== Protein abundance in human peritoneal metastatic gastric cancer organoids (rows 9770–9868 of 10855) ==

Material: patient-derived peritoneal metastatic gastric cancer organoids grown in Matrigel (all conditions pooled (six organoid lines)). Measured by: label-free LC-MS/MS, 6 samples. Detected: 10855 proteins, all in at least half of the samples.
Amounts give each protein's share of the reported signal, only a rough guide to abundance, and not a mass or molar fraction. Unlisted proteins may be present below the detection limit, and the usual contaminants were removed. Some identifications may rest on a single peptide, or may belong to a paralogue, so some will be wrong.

9770. ZNF407 (Zinc finger protein 407)	2.2 ppm
9771. TRIM46 (Tripartite motif-containing protein 46)	2.2 ppm, seen in 3 of 6
9772. MAPKBP1 (Mitogen-activated protein kinase-binding protein 1)	2.2 ppm
9773. MAFA (Transcription factor MafA)	2.2 ppm, seen in 4 of 6
9774. SMIM1 (Small integral membrane protein 1)	2.2 ppm, seen in 3 of 6
9775. MROH6 (Maestro heat-like repeat-containing protein family member 6)	2.2 ppm
9776. ANKHD1-EIF4EBP3	2.2 ppm, seen in 5 of 6
9777. VSIG2 (V-set and immunoglobulin domain-containing protein 2)	2.2 ppm, seen in 5 of 6
9778. SMOX (Spermine oxidase)	2.2 ppm, seen in 5 of 6
9779. KIAA1549 (UPF0606 protein KIAA1549)	2.2 ppm, seen in 5 of 6
9780. ASB3 (Ankyrin repeat and SOCS box protein 3)	2.2 ppm, seen in 5 of 6
9781. SLC26A2 (Sulfate transporter)	2.2 ppm, seen in 5 of 6
9782. GAS2L1 (GAS2-like protein 1)	2.2 ppm
9783. ZNHIT1 (Zinc finger HIT domain-containing protein 1)	2.1 ppm, seen in 5 of 6
9784. ZNF394 (Zinc finger protein 394)	2.1 ppm, seen in 4 of 6
9785. LUZP2 (Leucine zipper protein 2)	2.1 ppm, seen in 4 of 6
9786. ZNF664 (Zinc finger protein 664)	2.1 ppm, seen in 5 of 6
9787. PTOV1 (Prostate tumor-overexpressed gene 1 protein)	2.1 ppm, seen in 5 of 6
9788. PROSER3 (Proline and serine-rich protein 3)	2.1 ppm
9789. LRRCC1 (Leucine-rich repeat and coiled-coil domain-containing protein 1)	2.1 ppm, seen in 5 of 6
9790. BTN3A1 (Butyrophilin subfamily 3 member A1)	2.1 ppm, seen in 5 of 6
9791. ZFP36 (mRNA decay activator protein ZFP36)	2.1 ppm
9792. COPRS (Coordinator of PRMT5 and differentiation stimulator)	2.1 ppm, seen in 4 of 6
9793. KIF27 (Kinesin-like protein KIF27)	2.1 ppm
9794. HSPA12B (Heat shock 70 kDa protein 12B)	2.1 ppm
9795. IFT57 (Intraflagellar transport protein 57 homolog)	2.1 ppm, seen in 4 of 6
9796. ADAL	2.1 ppm
9797. EDAR (Tumor necrosis factor receptor superfamily member EDAR)	2.1 ppm, seen in 4 of 6
9798. CES3 (Carboxylesterase 3)	2.1 ppm, seen in 4 of 6
9799. NFATC1 (Nuclear factor of activated T-cells, cytoplasmic 1)	2.1 ppm, seen in 3 of 6
9800. ZNF544 (Zinc finger protein 544)	2.1 ppm, seen in 4 of 6
9801. TNRC6C (Trinucleotide repeat-containing gene 6C protein)	2.1 ppm
9802. ZSCAN26 (Zinc finger and SCAN domain-containing protein 26)	2.1 ppm, seen in 5 of 6
9803. IL22RA1 (Interleukin-22 receptor subunit alpha-1)	2.1 ppm, seen in 5 of 6
9804. SERPINE1 (Plasminogen activator inhibitor 1)	2.1 ppm
9805. MYLK (Myosin light chain kinase, smooth muscle)	2.1 ppm, seen in 5 of 6
9806. E2F3 (Transcription factor E2F3)	2.1 ppm
9807. MED28 (Mediator of RNA polymerase II transcription subunit 28)	2.1 ppm, seen in 4 of 6
9808. CDIN1 (CDAN1-interacting nuclease 1)	2.1 ppm
9809. HAND2 (Heart- and neural crest derivatives-expressed protein 2)	2.1 ppm, seen in 3 of 6
9810. SLC26A4 (Pendrin)	2.1 ppm, seen in 3 of 6
9811. PDIA2 (Protein disulfide-isomerase A2)	2.1 ppm, seen in 3 of 6
9812. ZNF260 (Zinc finger protein 260)	2.1 ppm
9813. FSTL3 (Follistatin-related protein 3)	2.1 ppm, seen in 5 of 6
9814. FUT9 (4-galactosyl-N-acetylglucosaminide 3-alpha-L-fucosyltransferase 9)	2.1 ppm, seen in 4 of 6
9815. TGFB1 (Transforming growth factor beta-1 proprotein)	2.1 ppm, seen in 3 of 6
9816. PARD3B (Partitioning defective 3 homolog B)	2.1 ppm, seen in 4 of 6
9817. DND1 (Dead end protein homolog 1)	2.1 ppm, seen in 4 of 6
9818. ANO9 (Anoctamin-9)	2.1 ppm, seen in 5 of 6
9819. KCTD2 (BTB/POZ domain-containing protein KCTD2)	2.1 ppm
9820. GPRIN3 (G protein-regulated inducer of neurite outgrowth 3)	2.1 ppm
9821. PELI1 (E3 ubiquitin-protein ligase pellino homolog 1)	2.1 ppm, seen in 5 of 6
9822. PCGF5 (Polycomb group RING finger protein 5)	2.1 ppm
9823. CDKN3 (Cyclin-dependent kinase inhibitor 3)	2.1 ppm, seen in 3 of 6
9824. ARHGAP4 (Rho GTPase-activating protein 4)	2.1 ppm, seen in 3 of 6
9825. DCDC2 (Doublecortin domain-containing protein 2)	2.1 ppm, seen in 5 of 6
9826. RBMY1A1/RBMY1B/RBMY1D/… (RNA-binding motif protein, Y chromosome, family 1 member A1)	2.1 ppm
9827. GOLGA6L24/GOLGA6L25 (Golgin subfamily A member 6-like protein 24)	2.1 ppm, seen in 5 of 6
9828. SLF2 (SMC5-SMC6 complex localization factor protein 2)	2.1 ppm
9829. IP6K2 (Inositol hexakisphosphate kinase 2)	2.1 ppm, seen in 5 of 6
9830. CXXC5 (CXXC-type zinc finger protein 5)	2.1 ppm, seen in 5 of 6
9831. MXRA7 (Matrix-remodeling-associated protein 7)	2.1 ppm, seen in 4 of 6
9832. ZBTB10 (Zinc finger and BTB domain-containing protein 10)	2.1 ppm, seen in 4 of 6
9833. PRELID2 (PRELI domain-containing protein 2)	2.1 ppm
9834. ZNF267 (Zinc finger protein 267)	2.1 ppm, seen in 5 of 6
9835. SLC26A9 (Solute carrier family 26 member 9)	2.1 ppm, seen in 4 of 6
9836. EFNA5 (Ephrin-A5)	2.1 ppm, seen in 3 of 6
9837. AKAP7	2.1 ppm
9838. ELFN2 (Protein phosphatase 1 regulatory subunit 29)	2.1 ppm, seen in 3 of 6
9839. PI15 (Peptidase inhibitor 15)	2.1 ppm, seen in 3 of 6
9840. RBM18 (Probable RNA-binding protein 18)	2.1 ppm, seen in 5 of 6
9841. GPBP1 (Vasculin)	2.1 ppm, seen in 5 of 6
9842. PRKX (cAMP-dependent protein kinase catalytic subunit PRKX)	2.1 ppm
9843. PHF20 (PHD finger protein 20)	2.1 ppm, seen in 5 of 6
9844. CTSO (Cathepsin O)	2.1 ppm, seen in 5 of 6
9845. ZNF627 (Zinc finger protein 627)	2.1 ppm, seen in 5 of 6
9846. CCHCR1 (Coiled-coil alpha-helical rod protein 1)	2.1 ppm
9847. RETREG1 (Reticulophagy regulator 1)	2.1 ppm, seen in 5 of 6
9848. FAM200C (Protein FAM200C)	2.1 ppm, seen in 5 of 6
9849. DYRK2 (Dual specificity tyrosine-phosphorylation-regulated kinase 2)	2.1 ppm, seen in 5 of 6
9850. HPD (4-hydroxyphenylpyruvate dioxygenase)	2 ppm, seen in 4 of 6
9851. CLGN (Calmegin)	2 ppm, seen in 4 of 6
9852. SORBS2 (Sorbin and SH3 domain-containing protein 2)	2 ppm, seen in 4 of 6
9853. MYL10 (Myosin regulatory light chain 10)	2 ppm, seen in 5 of 6
9854. EPHX4 (Epoxide hydrolase 4)	2 ppm, seen in 3 of 6
9855. PRRG1 (Transmembrane gamma-carboxyglutamic acid protein 1)	2 ppm, seen in 3 of 6
9856. MTCL3 (Microtubule cross-linking factor 3)	2 ppm
9857. CHST11 (Carbohydrate sulfotransferase 11)	2 ppm, seen in 3 of 6
9858. C8orf76 (Uncharacterized protein C8orf76)	2 ppm
9859. ZNF507 (Zinc finger protein 507)	2 ppm, seen in 5 of 6
9860. TLDC2 (TLD domain-containing protein 2)	2 ppm, seen in 4 of 6
9861. PPP2R2C (Serine/threonine-protein phosphatase 2A 55 kDa regulatory subunit B gamma isoform)	2 ppm
9862. ZNF721 (Zinc finger protein 721)	2 ppm
9863. RARG (Retinoic acid receptor gamma)	2 ppm, seen in 5 of 6
9864. LECT2 (Leukocyte cell-derived chemotaxin-2)	2 ppm, seen in 4 of 6
9865. CLIP4 (CAP-Gly domain-containing linker protein 4)	2 ppm, seen in 3 of 6
9866. ZNF581 (Zinc finger protein 581)	2 ppm, seen in 5 of 6
9867. CREB3L2 (Cyclic AMP-responsive element-binding protein 3-like protein 2)	2 ppm, seen in 4 of 6
9868. MVB12B (Multivesicular body subunit 12B)	2 ppm, seen in 5 of 6